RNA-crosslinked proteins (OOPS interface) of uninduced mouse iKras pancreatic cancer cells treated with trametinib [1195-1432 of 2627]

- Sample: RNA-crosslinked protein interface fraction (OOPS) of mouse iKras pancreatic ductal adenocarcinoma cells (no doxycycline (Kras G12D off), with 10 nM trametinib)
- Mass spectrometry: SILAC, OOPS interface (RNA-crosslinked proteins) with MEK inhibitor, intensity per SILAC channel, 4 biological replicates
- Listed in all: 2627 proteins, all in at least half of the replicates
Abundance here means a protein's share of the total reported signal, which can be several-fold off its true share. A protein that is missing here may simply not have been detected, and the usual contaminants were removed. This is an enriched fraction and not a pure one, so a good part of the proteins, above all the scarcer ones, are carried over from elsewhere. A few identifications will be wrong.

rank	gene name	protein id	share (ppm)	found in	annotated in
1195	RO60	O08848	47	3/4	cytoplasm
1196	Psma7	Q9Z2U0	47	3/4	cytoplasm and nucleus
1197	Psmc5	P62196	47	4/4	cytoplasm and nucleus
1198	Ywhah	P68510	47	4/4	cytoplasm
1199	Psmd5	Q8BJY1	47	4/4	
1200	Mrps35	Q8BJZ4	47	4/4	mitochondrion
1201	Lap3	Q9CPY7	46	4/4	cytoplasm
1202	Sart1	Q9Z315	46	4/4	nucleus
1203	Myo1e	E9Q634	46	3/4	cytoplasm and cell junction
1204	Isg20	Q9JL16	46	4/4	nucleus and nucleolus
1205	Eif3f	Q9DCH4	46	4/4	cytoplasm
1206	Herc4	Q6PAV2	46	4/4	cytoplasm and cytosol
1207	Zc3hav1	Q3UPF5	46	4/4	cytoplasm and nucleus
1208	Mrpl15	Q9CPR5	46	3/4	mitochondrion
1209	Abhd12	Q99LR1	45	4/4	endoplasmic reticulum and mitochondrion
1210	Calu	O35887	45	4/4	endoplasmic reticulum and Golgi
1211	Chd1	P40201	45	4/4	nucleus and cytoplasm
1212	Kpna4	O35343	45	4/4	cytoplasm and nucleus
1213	Mia3	Q8BI84	45	4/4	endoplasmic reticulum
1214	Tmem214	Q8BM55	45	3/4	endoplasmic reticulum
1215	Septin11	Q8C1B7	45	4/4	cytoplasm and cytoskeleton
1216	Rbm12	Q8R4X3	45	4/4	nucleus
1217	Cirbp	P60824	45	4/4	nucleus and nucleoplasm
1218	Cab39	Q06138	45	4/4	cytoplasm
1219	Krr1	Q8BGA5	45	3/4	nucleus and nucleolus
1220	Pcbp3	P57722	45	4/4	cytoplasm
1221	Plekha6	Q7TQG1	45	4/4	
1222	Rab21	P35282	45	4/4	endoplasmic reticulum and Golgi
1223	Qtrt1	Q9JMA2	44	3/4	cytoplasm and mitochondrion
1224	Arpc3	Q9JM76	44	4/4	cytoplasm and cytoskeleton
1225	Eif2s3x/Eif2s3y	Q9Z0N1	44	4/4	cytoplasm and cytosol
1226	Sdha	Q8K2B3	44	4/4	mitochondrion
1227	Ilk	O55222	44	3/4	cell junction and focal adhesion
1228	Mapk1	P63085	44	4/4	cytoplasm and cytoskeleton
1229	Wdr46	Q9Z0H1	44	3/4	nucleus and nucleolus
1230	Akr1b8	P45377	44	4/4	cytoplasm
1231	Syf2	Q9D198	44	4/4	nucleus
1232	Ap2a2	P17427	44	3/4	cell membrane and membrane
1233	Creld2	Q9CYA0	44	4/4	endoplasmic reticulum
1234	Pals1	Q9JLB2	43	4/4	Golgi and cell membrane
1235	Hexim1	Q8R409	43	4/4	nucleus and cytoplasm
1236	Rpn2	Q9DBG6	43	3/4	endoplasmic reticulum
1237	Itpa	Q9D892	43	4/4	cytoplasm
1238	Hprt1	P00493	43	4/4	cytoplasm
1239	Akr1a1	Q9JII6	43	4/4	cytoplasm and cytosol
1240	Umps	P13439	43	4/4	
1241	Ube2i	P63280	43	4/4	nucleus and cytoplasm
1242	Zc3h11a	Q6NZF1	43	4/4	nucleus
1243	Mbnl2	Q8C181	43	4/4	nucleus and cytoplasm
1244	Cadm1	Q8R5M8	43	4/4	cell membrane and synaptic cell membrane
1245	Pwp1	Q99LL5	43	4/4	nucleus and nucleolus
1246	R3hdm2	Q80TM6	42	4/4	nucleus
1247	Dgcr8	Q9EQM6	42	4/4	nucleus and nucleolus
1248	Wbp11	Q923D5	42	4/4	nucleus and cytoplasm
1249	Adar	Q99MU3	42	3/4	cytoplasm and nucleus
1250	Mcm3	P25206	42	4/4	nucleus and chromosome
1251	Ctps1	P70698	42	4/4	cytoplasm and cytosol
1252	Phf5a	P83870	42	4/4	nucleus
1253	Lyar	Q08288	42	4/4	nucleus and nucleolus
1254	Usp15	Q8R5H1	42	4/4	cytoplasm and nucleus
1255	Vill	Q91YD6	42	4/4	
1256	Cat	P24270	41	4/4	peroxisome
1257	Mrps23	Q8VE22	41	4/4	mitochondrion
1258	Ahctf1	Q8CJF7	41	3/4	chromosome and centromere
1259	Aff4	Q9ESC8	41	4/4	nucleus and chromosome
1260	Ctsh	P49935	41	4/4	lysosome
1261	Niban1	Q3UW53	41	4/4	cytoplasm and membrane
1262	Derpc	P0CG14	41	4/4	nucleus
1263	Noc2l	Q9WV70	41	3/4	nucleus and nucleoplasm
1264	Hadh	Q61425	41	4/4	mitochondrion and nucleus
1265	Srpk2	O54781	41	3/4	cytoplasm and nucleus
1266	Got1	P05201	41	4/4	cytoplasm
1267	Arf1	P84078	41	4/4	Golgi and synapse
1268	Ecm1	Q61508	40	4/4	secreted and extracellular space
1269	Daxx	O35613	40	4/4	cytoplasm and nucleus
1270	Smarca5	Q91ZW3	40	3/4	nucleus and chromosome
1271	Stx12	Q9ER00	40	3/4	endosome membrane and Golgi
1272	Glul	P15105	40	4/4	cytoplasm and cytosol
1273	Clint1	Q99KN9	40	4/4	cytoplasm and perinuclear region
1274	Fkbp11	Q9D1M7	40	3/4	membrane
1275	Tax1bp3	Q9DBG9	40	4/4	cytoplasm and nucleus
1276	Mvp	Q9EQK5	40	4/4	cytoplasm and nucleus
1277	Grpel1	Q99LP6	40	4/4	mitochondrion
1278	Hgs	Q99LI8	40	4/4	cytoplasm and early endosome membrane
1279	Washc2	Q6PGL7	40	4/4	early endosome membrane and cell membrane
1280	Stk24	Q99KH8	40	4/4	cytoplasm and nucleus
1281	Ostf1	Q62422	39	4/4	cytoplasm
1282	Clasp1	Q80TV8	39	3/4	cytoplasm and cytoskeleton
1283	Arpc4	P59999	39	3/4	cytoplasm and cytoskeleton
1284	Cttnbp2nl	Q99LJ0	39	4/4	cell projection and lamellipodium
1285	Pitrm1	Q8K411	39	4/4	mitochondrion
1286	Rps27l	Q6ZWY3	39	3/4	
1287	Copg1	Q9QZE5	39	4/4	cytoplasm and cytosol
1288	Ywhag	P61982	39	4/4	cytoplasm and cytosol
1289	Irf3	P70671	39	4/4	cytoplasm and nucleus
1290	Crip1	P63254	39	4/4	
1291	Mak16	Q8BGS0	39	3/4	nucleus and nucleolus
1292	Card6	E9PWH2	39	4/4	
1293	Hpcal1	P62748	39	4/4	membrane
1294	Specc1l	Q2KN98	38	3/4	cytoplasm and cytoskeleton
1295	Isg20l2	Q3U1G5	38	3/4	nucleus and nucleolus
1296	Zpr1	Q62384	38	4/4	nucleus and cytoplasm
1297	Ipo9	Q91YE6	38	4/4	cytoplasm and nucleus
1298	Lrrc40	Q9CRC8	38	4/4	
1299	Sgta	Q8BJU0	38	4/4	cytoplasm and nucleus
1300	Taldo1	Q93092	38	4/4	nucleus and cytoplasm
1301	Prkar1a	Q9DBC7	38	4/4	cell membrane
1302	Rbbp7	Q60973	38	4/4	nucleus
1303	Lamb1	P02469	38	4/4	secreted and extracellular space
1304	Mrps9	Q9D7N3	38	4/4	mitochondrion
1305	Ccdc137	Q8R0K4	38	3/4	chromosome
1306	Shoc2	O88520	38	4/4	cytoplasm and nucleus
1307	Kif23	E9Q5G3	37	4/4	nucleus and cytoplasm
1308	Tnip1	Q9WUU8	37	4/4	cytoplasm and nucleus
1309	Emc7	Q9EP72	37	4/4	endoplasmic reticulum
1310	Eif3i	Q9QZD9	37	4/4	cytoplasm
1311	Supt16h	Q920B9	37	3/4	nucleus and chromosome
1312	Cuta	Q9CQ89	37	4/4	
1313	Thoc1	Q8R3N6	37	4/4	nucleus and nucleoplasm
1314	Pawr	Q925B0	37	4/4	cytoplasm and nucleus
1315	Prdx3	P20108	37	4/4	mitochondrion and cytoplasm
1316	Rrp1	P56183	37	4/4	nucleus and nucleolus
1317	Cse1l	Q9ERK4	37	4/4	cytoplasm and nucleus
1318	Nsun5	Q8K4F6	37	3/4	nucleus and nucleolus
1319	Acat1	Q8QZT1	37	4/4	mitochondrion
1320	Arhgef40	Q3UPH7	37	4/4	cytoplasm
1321	Cdc42	P60766	36	4/4	cell membrane and midbody
1322	Agfg1	Q8K2K6	36	4/4	nucleus and cytoplasmic vesicle
1323	Snx12	O70493	36	4/4	membrane
1324	Rdx	P26043	36	4/4	cell membrane and cytoplasm
1325	Itpr3	P70227	36	3/4	endoplasmic reticulum and cytoplasmic vesicle
1326	Ndufa10	Q99LC3	36	3/4	mitochondrion
1327	Sh3d19	Q91X43	36	4/4	cytoplasm
1328	Ipo7	Q9EPL8	36	4/4	cytoplasm and nucleus
1329	Cpeb4/Cpeb3	Q7TN98	35	3/4	cytoplasm and cell projection
1330	Acadm	P45952	35	4/4	mitochondrion
1331	Trmt1l	A2RSY6	35	3/4	nucleus and nucleolus
1332	Bles03	Q8VD62	35	4/4	
1333	Acaca	Q5SWU9	35	4/4	cytoplasm and cytosol
1334	Pelp1	Q9DBD5	35	4/4	nucleus and nucleolus
1335	Gpd2	Q64521	35	4/4	mitochondrion
1336	Dhx29	Q6PGC1	35	3/4	cytoplasm
1337	Sf3b6	P59708	35	4/4	nucleus
1338	Khdrbs3	Q9R226	35	4/4	nucleus
1339	Apip	Q9WVQ5	35	3/4	cytoplasm
1340	Grb7	Q03160	35	4/4	cytoplasm and cell projection
1341	Cnpy3	Q9DAU1	35	4/4	endoplasmic reticulum
1342	Xpnpep1	Q6P1B1	35	4/4	cytoplasm and cytosol
1343	Psmd1	Q3TXS7	35	3/4	
1344	Ptpn11	P35235	35	4/4	cytoplasm
1345	Actbl2	Q8BFZ3	35	3/4	cytoplasm and cytoskeleton
1346	Mrps31	Q61733	35	4/4	mitochondrion
1347	Irgm1	Q60766	35	4/4	Golgi and cell membrane
1348	Neo1	P97798	34	4/4	cell membrane
1349	Dusp3	Q9D7X3	34	4/4	nucleus and cytoplasm
1350	Hdac2	P70288	34	3/4	nucleus and cytoplasm
1351	Selenof	Q9ERR7	34	4/4	endoplasmic reticulum
1352	Tsg101	Q61187	34	4/4	cytoplasm and early endosome membrane
1353	Clta	O08585	34	3/4	cytoplasmic vesicle membrane and membrane
1354	Cd14	P10810	34	4/4	cell membrane and secreted
1355	Lgals4	Q8K419	34	4/4	
1356	Crk	Q64010	34	4/4	cytoplasm and cell membrane
1357	Wdr3	Q8BHB4	34	3/4	nucleus and nucleolus
1358	Atp6v1e1	P50518	34	4/4	apical cell membrane and cytoplasmic vesicle
1359	Ethe1	Q9DCM0	33	3/4	cytoplasm and nucleus
1360	Utp15	Q8C7V3	33	4/4	nucleus and nucleolus
1361	Traf4	Q61382	33	4/4	cytoplasm and nucleus
1362	Psma1	Q9R1P4	33	4/4	cytoplasm and nucleus
1363	Ptprk	P35822	33	3/4	membrane
1364	Riok2	Q9CQS5	33	3/4	cytoplasm
1365	St3gal4	Q91Y74	33	3/4	Golgi
1366	Usp14	Q9JMA1	33	4/4	cytoplasm and cell membrane
1367	Emd	O08579	33	4/4	nucleus
1368	Cdkn2a	Q64364	33	3/4	nucleus and nucleolus
1369	Rpl29	P47915	33	4/4	cytoplasm
1370	Pafah1b3	Q61205	33	4/4	cytoplasm
1371	Nup214	Q80U93	33	4/4	nucleus and nuclear pore complex
1372	Mat2b	Q99LB6	32	4/4	
1373	Ssr1	Q9CY50	32	4/4	endoplasmic reticulum
1374	Mob1a	Q921Y0	32	4/4	
1375	Erp29	P57759	32	4/4	endoplasmic reticulum and melanosome
1376	Ppic	P30412	32	4/4	cytoplasm
1377	Sun1	Q9D666	32	4/4	nucleus and cytoplasmic vesicle
1378	Nup133	Q8R0G9	32	3/4	nucleus and nuclear pore complex
1379	Dpp3	Q99KK7	32	4/4	cytoplasm and cytosol
1380	Lgals9	O08573	32	4/4	cytoplasm and nucleus
1381	Gss	P51855	32	4/4	
1382	Gatad2b	Q8VHR5	32	4/4	nucleus and chromosome
1383	Rhoc	Q62159	32	3/4	cell membrane and cleavage furrow
1384	Egfr	Q01279	32	3/4	cell membrane and endoplasmic reticulum
1385	Mex3c	Q05A36	32	4/4	nucleus and cytoplasm
1386	Twf1	Q91YR1	32	4/4	cytoplasm and cytoskeleton
1387	Cavin1	O54724	32	3/4	membrane and caveola
1388	Mrpl47	Q8K2Y7	32	4/4	mitochondrion
1389	Tomm34	Q9CYG7	32	4/4	cytoplasm and mitochondrion
1390	Phb1	P67778	32	4/4	mitochondrion and nucleus
1391	Prune1	Q8BIW1	32	4/4	cytoplasm and nucleus
1392	Cep131	Q62036	31	4/4	cytoplasm and cytoskeleton
1393	Fkbp4	P30416	31	4/4	cytoplasm and cytosol
1394	Psmc1	P62192	31	4/4	cytoplasm and nucleus
1395	Sf3b3	Q921M3	31	4/4	nucleus
1396	Fkbp3	Q62446	31	4/4	nucleus
1397	Serpinb9	O08797	31	4/4	
1398	Tp53bp2	Q8CG79	31	4/4	cytoplasm and perinuclear region
1399	Slc12a4	Q9JIS8	31	3/4	cell membrane
1400	Pls1	Q3V0K9	31	4/4	cytoplasm and cell projection
1401	Abi1	B7ZCU2	31	3/4	
1402	Taok3	Q8BYC6	31	4/4	cytoplasm and cell membrane
1403	Cemip2	Q5FWI3	31	3/4	cell membrane
1404	Tsn	Q62348	30	2/4	cytoplasm and nucleus
1405	Macf1	Q9QXZ0	30	4/4	cytoplasm and cytoskeleton
1406	Fyttd1	Q91Z49	30	3/4	nucleus and nucleoplasm
1407	Spast	Q9QYY8	30	3/4	membrane and endoplasmic reticulum
1408	Atl3	Q91YH5	30	3/4	endoplasmic reticulum
1409	Virma	A2AIV2	30	3/4	nucleus and nucleoplasm
1410	Sephs1	Q8BH69	30	4/4	cell membrane and nucleus
1411	Hsd17b12	O70503	30	3/4	endoplasmic reticulum
1412	Pakap	O54931	30	4/4	apical cell membrane
1413	Kank2	Q8BX02	30	4/4	cytoplasm and mitochondrion
1414	Clic4	Q9QYB1	30	4/4	cytoplasm and cytoskeleton
1415	Cycs	P62897	30	4/4	mitochondrion
1416	Junb	P09450	30	3/4	nucleus
1417	Npm3	Q9CPP0	30	3/4	nucleus and nucleolus
1418	Ctr9	Q62018	29	3/4	nucleus
1419	Atxn10	P28658	29	4/4	cytoplasm and perinuclear region
1420	Stt3a	P46978	29	3/4	endoplasmic reticulum
1421	Mcm6	P97311	29	4/4	nucleus and chromosome
1422	Abracl	Q4KML4	29	4/4	
1423	Mtco2	P00405	29	4/4	mitochondrion
1424	Arf5	P84084	29	4/4	Golgi and cytoplasm
1425	H2-L	P01897	29	3/4	membrane
1426	Aacs	Q9D2R0	29	4/4	cytoplasm and cytosol
1427	Cdkn2aip	Q8BI72	29	4/4	nucleus and nucleoplasm
1428	Chchd2	Q9D1L0	29	4/4	nucleus and mitochondrion
1429	Arl3	Q9WUL7	29	3/4	Golgi and cytoplasm
1430	Jpt1	P97825	29	3/4	nucleus and cytoplasm
1431	Csk	P41241	29	4/4	cytoplasm and cell membrane
1432	Mex3a	G3UYU0	29	4/4	